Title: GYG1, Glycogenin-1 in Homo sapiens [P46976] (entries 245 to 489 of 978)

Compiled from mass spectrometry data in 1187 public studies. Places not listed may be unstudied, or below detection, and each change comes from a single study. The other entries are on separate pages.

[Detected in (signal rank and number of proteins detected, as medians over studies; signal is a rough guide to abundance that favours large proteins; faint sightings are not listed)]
- H1688 cells; rank 960 of 2200 (1 study)
- myoblasts; rank 1200 of 3400 (1 study)
- breast; rank 1300 of 4200 (4 studies, 1000 to 1500)
- dermal microvascular endothelial cells; rank 1700 of 6700 (2 studies)
- OMM2.3 cells; rank 1200 of 3300 (1 study)
- bone marrow leukemic blasts; rank 970 of 2200 (1 study)
- HMC3 cells; rank 1900 of 8100 (2 studies, 1400 to 2300)
- pancreatic neuroendocrine neoplasm; rank 1700 of 7000 (1 study)
- EBC-1 cells; rank 1500 of 5000 (2 studies, 1200 to 1800)
- Mast97 cells; rank 2000 of 8700 (1 study)
- hESC-derived organoids; rank 1800 of 7200 (1 study)
- pancreatic β-like cell spheroids; rank 1000 of 2400 (1 study)
- bronchoalveolar lavage fluid; rank 1200 of 3200 (2 studies, 820 to 1600)
- NB1 cells; rank 1900 of 8300 (2 studies, 1800 to 2100)
- bone marrow plasma cells; rank 1500 of 4900 (2 studies, 1400 to 1600)
- OCI-Ly1 cells; rank 1900 of 7900 (1 study)
- SW620 cells; rank 1700 of 6700 (4 studies, 1500 to 1900)
- tear fluid and conjunctival cells; rank 710 of 1100 (1 study)
- HFF-1 cells; rank 1500 of 4700 (4 studies, 1000 to 2600)
- temporal lobe; rank 1300 of 3800 (1 study)
- peripheral blood leukocytes; rank 1400 of 4100 (1 study)
- differentiated neurons; rank 1200 of 3200 (1 study)
- hippocampus; rank 1400 of 4200 (3 studies, 1200 to 1900)
- substantia nigra; rank 1500 of 5000 (2 studies, 710 to 2400)
- mammary xenograft tumor (Homo sapiens with Mus musculus); rank 1900 of 8100 (1 study)
- BJ fibroblasts; rank 1100 of 2500 (1 study)
- NP/inner annulus fibrosus; rank 680 of 990 (1 study)
- SK-N-BE(2)-C cells; rank 1500 of 4700 (1 study)
- UM-UC-3 cells; rank 1400 of 4100 (2 studies)
- RPE1 cells; rank 1300 of 3800 (4 studies, 1200 to 1800)
- NCI-H660 cells; rank 2100 of 9500 (1 study)
- high-grade glioma; rank 1300 of 3500 (2 studies, 1200 to 1400)
- stem cell-derived cerebral organoids; rank 1600 of 5600 (1 study)
- liver sinusoidal endothelial cells; rank 1800 of 6800 (1 study)
- BT-474 cells; rank 1700 of 5800 (4 studies, 740 to 2200)
- naive T cells; rank 1600 of 5400 (1 study)
- iPSC-derived cardiomyocyte differentiation culture; rank 1500 of 4400 (1 study)
- paraganglioma; rank 1300 of 3500 (1 study)
- MIA PaCa-2 cells; rank 1700 of 5600 (10 studies, middle half 1400 to 2200)
- HGEK-16 gingival keratinocytes (Homo sapiens with Aggregatibacter actinomycetemcomitans); rank 1300 of 3300 (1 study)
- AGS cells; rank 1600 of 5300 (3 studies, 1300 to 3300)
- monocytes; rank 1200 of 3000 (3 studies, 1000 to 1500)
- epiretinal membrane; rank 760 of 1200 (1 study)
- glomerulus; rank 1200 of 2900 (2 studies, 1200 to 1300)
- cancer-associated fibroblasts; rank 1800 of 6700 (2 studies, 1500 to 2100)
- THP-1 cells; rank 1600 of 5100 (15 studies, middle half 1300 to 2200)
- LS180 cells; rank 2300 of 11000 (1 study)
- esophagus; rank 1700 of 5800 (3 studies, 730 to 1900)
- pancreas; rank 1300 of 3600 (6 studies, 1000 to 3100)
- blood platelets; rank 1100 of 2600 (4 studies, 820 to 2000)
- fibroblastic foci; rank 1200 of 2700 (1 study)
- KM12L4a cells; rank 1700 of 5600 (1 study)
- U-87 MG cells; rank 1900 of 7400 (3 studies, 750 to 2100)
- skin; rank 1400 of 3700 (7 studies, 1100 to 2100)
- ovarian carcinoma; rank 1500 of 4400 (1 study)
- SKM-1 cells; rank 1800 of 6000 (1 study)
- HGEK-16 gingival keratinocytes (Homo sapiens with Aggregatibacter aphrophilus); rank 1300 of 3300 (1 study)
- adipocytes; rank 1400 of 3700 (2 studies, 1200 to 1600)
- MEG-01 cells; rank 1900 of 7300 (2 studies, 1400 to 2500)
- DAOY cells; rank 1800 of 5900 (2 studies, 1200 to 2300)
- brain microvascular endothelial cells; rank 1600 of 5100 (4 studies, 1400 to 1900)
- HFFF2 cells (Homo sapiens with Human betaherpesvirus 5); rank 1900 of 6800 (1 study)
- Huh-7 Lunet cells; rank 1200 of 2700 (1 study)
- skin fibroblasts; rank 1500 of 4300 (8 studies, middle half 1000 to 1800)
- endothelial cells; rank 1500 of 4300 (1 study)
- HFFF2 cells; rank 1900 of 6700 (1 study)
- U937 cells; rank 1700 of 5400 (6 studies, 980 to 2100)
- A375 cells; rank 1800 of 6000 (12 studies, middle half 1700 to 1900)
- thrombus; rank 980 of 1800 (2 studies, 740 to 1200)
- 2102Ep cells; rank 1300 of 3200 (1 study)
- MCF7 and T47D cells; rank 2000 of 7400 (1 study)
- HGEK-16 gingival keratinocytes (Homo sapiens with Aggregatibacter aphrophilus with Aggregatibacter actinomycetemcomitans); rank 1300 of 3300 (1 study)
- LNCaP cells; rank 1900 of 6300 (5 studies, 990 to 3900)
- pancreatic stroma; rank 1700 of 5300 (1 study)
- PC-3 cells; rank 1700 of 5200 (9 studies, middle half 1400 to 2100)
- HFFF-TERT fibroblasts (Homo sapiens with human cytomegalovirus); rank 2000 of 7300 (1 study)
- jejunal mucosa; rank 1900 of 6400 (1 study)
- AML blasts; rank 1800 of 5800 (2 studies, 1700 to 1800)
- hTERT RPE-1 cells; rank 2100 of 7800 (2 studies, 1500 to 2600)
- occipital cortex; rank 1500 of 3800 (1 study)
- visceral adipose tissue; rank 1100 of 2000 (2 studies, 1000 to 1100)
- sonicate fluid; rank 1000 of 1900 (2 studies, 700 to 1300)
- ovarian tumor; rank 2000 of 7300 (3 studies, 1200 to 2100)
- HFFF-TERT fibroblasts (Homo sapiens with Vaccinia virus); rank 2000 of 6900 (2 studies, 1100 to 2900)
- MCF10A cells; rank 1900 of 6300 (7 studies, 1500 to 2800)
- OCI-AML5 cells; rank 1800 of 5900 (1 study)
- Ramos cells; rank 1600 of 4500 (5 studies, 1300 to 2400)
- PNT1A cells; rank 1700 of 5300 (1 study)
- cytotrophoblast progenitor cells; rank 1300 of 2900 (1 study)
- glioblastoma tumor; rank 1300 of 3100 (1 study)
- neural progenitor cells; rank 2000 of 7300 (3 studies, 2000 to 3000)
- NCI-H2030 cells; rank 1800 of 5600 (2 studies, 1000 to 2600)
- 22Rv1 cells; rank 1800 of 5600 (6 studies, 1000 to 3600)
- upper respiratory tract swabs (Homo sapiens with Severe acute respiratory syndrome coronavirus 2); rank 830 of 1200 (1 study)
- bronchial epithelial cells (Homo sapiens with Severe acute respiratory syndrome coronavirus 2); rank 1800 of 5400 (1 study)
- LX-2 cells; rank 2100 of 7300 (2 studies, 1700 to 2400)
- lentoid bodies; rank 2200 of 8700 (1 study)
- Calu-3 cells; rank 2100 of 7400 (2 studies, 1100 to 3000)
- A431/CCKBR cells; rank 1400 of 3500 (1 study)
- Hs 578T cells; rank 1800 of 5600 (2 studies, 1100 to 2600)
- Huh7 cells; rank 2100 of 7200 (11 studies, middle half 1400 to 3000)
- anterior lens capsule; rank 1800 of 5500 (1 study)
- NCI-H1975 cells; rank 1800 of 5500 (2 studies, 1600 to 2000)
- HPAF-II cells; rank 1700 of 4900 (1 study)
- K029A cells; rank 2000 of 6600 (1 study)
- Huh7 cells (Homo sapiens with Zika virus); rank 1000 of 1800 (1 study)
- umbilical vein endothelial cells; rank 1800 of 5600 (4 studies, 820 to 2800)
- stratum corneum; rank 1400 of 3500 (1 study)
- fibroblasts; rank 2000 of 6800 (5 studies, 780 to 2800)
- prefrontal cortex; rank 1700 of 5100 (2 studies, 760 to 2700)
- blood; rank 1100 of 2200 (2 studies, 630 to 1700)
- Hep3B2.1-7 cells; rank 2000 of 6600 (1 study)
- exocrine pancreas parenchyma; rank 1900 of 5900 (1 study)
- neuroblastoma cells; rank 1500 of 3800 (1 study)
- OCI cells; rank 1300 of 2900 (1 study)
- seminal vesicle; rank 1100 of 1800 (1 study)
- EGI-1 cells; rank 1900 of 5800 (1 study)
- telencephalic organoids; rank 1900 of 5900 (1 study)
- pericytes; rank 2000 of 6500 (1 study)
- MEL202 R625G-DEG cells; rank 2200 of 7900 (1 study)
- MDA-MB-468 cells; rank 2000 of 6200 (4 studies, 1400 to 2000)
- HUVEC-CS cells; rank 1900 of 5900 (1 study)
- urothelial tumor cells; rank 1500 of 3700 (1 study)
- CD34+ hematopoietic stem/progenitor cells; rank 2100 of 7000 (1 study)
- pancreatic tumor stroma; rank 1100 of 1900 (1 study)
- osteosarcoma cells; rank 2100 of 7100 (1 study)
- iPSC-derived astrocytes; rank 2100 of 6900 (3 studies, 1200 to 3800)
- T24 cells; rank 2200 of 7700 (2 studies, 1600 to 2800)
- foreskin fibroblasts; rank 1400 of 3000 (3 studies, 830 to 4100)
- middle temporal gyrus; rank 1400 of 3200 (1 study)
- PANC-1 and stellate cell co-culture; rank 1200 of 2200 (1 study)
- RD cells (Homo sapiens with Enterovirus A71); rank 1300 of 2600 (1 study)
- trophectoderm stem cells; rank 1400 of 3000 (1 study)
- 143B cells; rank 1700 of 4500 (1 study)
- OE33 cells; rank 1900 of 5500 (1 study)
- HSB-2 cells; rank 1500 of 3300 (1 study)
- bronchial epithelial cells (Homo sapiens with Severe acute respiratory syndrome-related coronavirus); rank 1900 of 5400 (1 study)
- HCCLM3 cells; rank 1900 of 5800 (1 study)
- MAST109 cells; rank 2400 of 8700 (1 study)
- A549-hACE2 cells; rank 2100 of 6700 (1 study)
- KG-1a cells; rank 2000 of 6000 (1 study)
- C1R cells; rank 1200 of 2200 (1 study)
- RPMI-8226 cells; rank 2000 of 6200 (2 studies, 1800 to 2200)
- colon mucosa; rank 1600 of 3700 (4 studies, 1200 to 2100)
- sensorimotor cortex; rank 1500 of 3200 (1 study)
- thyroid gland; rank 1700 of 4100 (2 studies, 1400 to 1900)
- mobilized peripheral blood CD34+ cells; rank 2400 of 8300 (1 study)
- intrahepatic cholangiocarcinoma cell lines; rank 1300 of 2700 (1 study)
- pheochromocytoma cells; rank 1600 of 3600 (1 study)
- Huh7 cells (Homo sapiens with Dengue virus); rank 1100 of 1800 (1 study)
- H460 cells; rank 2100 of 6500 (1 study)
- intervertebral disc; rank 970 of 1400 (1 study)
- A549 cells; rank 2100 of 6300 (26 studies, middle half 1800 to 2500)
- MCF7-TR cells; rank 1500 of 3100 (1 study)
- adipose tissue mast cells; rank 1400 of 3000 (1 study)
- A549-hACE2 cells (Homo sapiens with Severe acute respiratory syndrome coronavirus 2); rank 2100 of 6700 (1 study)
- Huh7 cells (Homo sapiens with MERS coronavirus); rank 2200 of 6900 (1 study)
- cortical organoids; rank 1800 of 4900 (2 studies, 1200 to 2400)
- breast tumor; rank 1600 of 3700 (6 studies, 1300 to 1900)
- SKOV3-IP1 cells; rank 2100 of 6300 (1 study)
- dorsolateral prefrontal cortex; rank 1400 of 2800 (1 study)
- BE(2)-C cells; rank 1900 of 5400 (2 studies, 1900 to 2000)
- Jurkat cells; rank 2100 of 6500 (13 studies, middle half 1700 to 2900)
- hCMEC/D3 cells; rank 1900 of 5500 (2 studies, 1900 to 2000)
- pancreatic cancer cells; rank 2200 of 7000 (2 studies, 1500 to 2900)
- retinal pigment epithelium; rank 2200 of 7100 (1 study)
- HGEK-16 gingival keratinocytes; rank 1500 of 3100 (1 study)
- jejunal enterocytes; rank 2100 of 6200 (1 study)
- NCI-H1650 cells; rank 1500 of 3300 (1 study)
- lung tumor; rank 1800 of 4700 (5 studies, 1300 to 3000)
- DLD-1 cells; rank 2200 of 6600 (5 studies, 1600 to 2300)
- lung adenocarcinoma cells; rank 2200 of 7100 (2 studies, 860 to 3600)
- ECRF24 cells; rank 1500 of 3300 (1 study)
- bladder cancer cell lines; rank 1900 of 4900 (1 study)
- coronary artery smooth muscle cells; rank 1700 of 3800 (1 study)
- outer annulus fibrosus; rank 1000 of 1500 (1 study)
- premotor cortex; rank 1600 of 3700 (1 study)
- myospheres; rank 1300 of 2500 (1 study)
- SGBS preadipocytes; rank 1400 of 2600 (1 study)
- HEK293 cells; rank 2200 of 6600 (37 studies, middle half 1500 to 2600)
- fibroblasts (Homo sapiens with human cytomegalovirus); rank 2200 of 6600 (1 study)
- MOLM-13 cells; rank 2100 of 5800 (3 studies, 720 to 2400)
- HFFF-TERT fibroblasts; rank 2300 of 6900 (2 studies, 1200 to 3300)
- CD8+ T cells; rank 1400 of 2600 (3 studies, 1200 to 1600)
- placenta barrier model; rank 2300 of 7000 (1 study)
- HBEC3-KT cells; rank 1900 of 4600 (1 study)
- NALM-6 cells; rank 2500 of 8100 (1 study)
- SNU-423 cells; rank 2200 of 6600 (1 study)
- intestine; rank 1300 of 2400 (2 studies, 920 to 1700)
- SNU-C5 cells (Homo sapiens with Escherichia coli); rank 2600 of 9100 (1 study)
- skin mast cells; rank 1500 of 2900 (1 study)
- breast cell lines; rank 1300 of 2300 (1 study)
- osteoblasts; rank 2300 of 7100 (1 study)
- iPSC-derived retinal pigment epithelium; rank 2400 of 7600 (1 study)
- Patu-T cells; rank 1400 of 2800 (1 study)
- PEER cells; rank 1600 of 3400 (1 study)
- HCT116 cells; rank 2100 of 5800 (27 studies, middle half 1700 to 2500)
- MDA-MB-415 cells; rank 1800 of 4000 (1 study)
- HT-1080 cells; rank 2000 of 5000 (5 studies, 1000 to 2600)
- HEK293T cells; rank 2100 of 5600 (35 studies, middle half 1400 to 2900)
- U251 cells; rank 2000 of 5400 (3 studies, 1700 to 4300)
- giant cell tumor of bone cells; rank 2300 of 7000 (1 study)
- MelJuSo cells; rank 2000 of 5000 (2 studies, 1800 to 2100)
- SNU-C5 cells; rank 2500 of 8000 (1 study)
- nasal epithelium ALI culture (Homo sapiens with Severe acute respiratory syndrome coronavirus 2); rank 1800 of 4300 (1 study)
- THP-1 cells (Homo sapiens with Mycobacterium marinum); rank 1500 of 3100 (1 study)
- DKFZ-BT40 cells; rank 2100 of 5600 (1 study)
- A549 cells (Homo sapiens with Severe acute respiratory syndrome coronavirus 2); rank 1800 of 4100 (4 studies, 1000 to 2300)
- olfactory neuroepithelial cells; rank 1500 of 2900 (1 study)
- SK-N-BE(2) cells; rank 2300 of 6600 (2 studies, 1600 to 2900)
- cerebral organoids; rank 2200 of 6500 (6 studies, 890 to 2900)
- LS174T cells; rank 2200 of 6000 (1 study)
- nasal epithelium ALI culture; rank 1800 of 4300 (1 study)
- kidney tubular epithelial cells; rank 2700 of 9200 (1 study)
- tumor-associated macrophages; rank 1900 of 4700 (2 studies, 1500 to 2300)
- peripheral blood leukemia cells; rank 2100 of 5600 (3 studies, 1500 to 2200)
- Kasumi-1 cells; rank 2000 of 5200 (2 studies, 1200 to 2900)
- HEL92.1.7 cells; rank 2200 of 5800 (1 study)
- A549-ACE2 cells (Homo sapiens with Severe acute respiratory syndrome-related coronavirus); rank 2100 of 5700 (1 study)
- pleura; rank 2100 of 5500 (1 study)
- HCT-15 cells; rank 2200 of 5900 (2 studies, 1700 to 2600)
- CD3+ T cells; rank 1600 of 3100 (1 study)
- amygdala; rank 1200 of 1700 (1 study)
- Mono-Mac-6 cells; rank 2200 of 6000 (1 study)
- mesenchymal stem cells; rank 2300 of 6300 (3 studies, 1600 to 2300)
- hepatic progenitor cells; rank 1700 of 3400 (1 study)
- Huh7 xenograft tumor (Homo sapiens with Mus musculus); rank 1900 of 4400 (1 study)
- Expi293F cells; rank 1700 of 3400 (1 study)
- OCI-AML2 cells; rank 2100 of 5200 (2 studies, 1800 to 2400)
- internal thoracic artery endothelial cells; rank 1600 of 3000 (1 study)
- perirhinal cortex; rank 2000 of 4900 (1 study)
- A2780 cells; rank 2500 of 7300 (3 studies, 1400 to 3500)
- peripheral blood AML blasts; rank 2200 of 5500 (1 study)
- GSC456 glioblastoma stem cells; rank 2400 of 7000 (1 study)
- HEK293T cells (Homo sapiens with Severe acute respiratory syndrome coronavirus 2); rank 2100 of 5200 (1 study)
- iPSC-derived astrocytes (Homo sapiens with JC polyomavirus); rank 2500 of 7600 (1 study)
- CD34+ bone marrow cells; rank 1900 of 4100 (1 study)
- renal proximal tubular epithelial cells; rank 2500 of 7500 (1 study)
- HaCaT cells (Homo sapiens with Human alphaherpesvirus 1); rank 2200 of 5800 (1 study)
- renal proximal tubular epithelial cells (Homo sapiens with BK polyomavirus); rank 2500 of 7500 (1 study)
- cardiac microtissue; rank 1700 of 3300 (1 study)
- HEL cells; rank 2200 of 5500 (1 study)
- leukemic stem/progenitor cells; rank 2600 of 7800 (1 study)
- thymus; rank 1600 of 3100 (1 study)
- activated CD4+ T cells; rank 1700 of 3400 (1 study)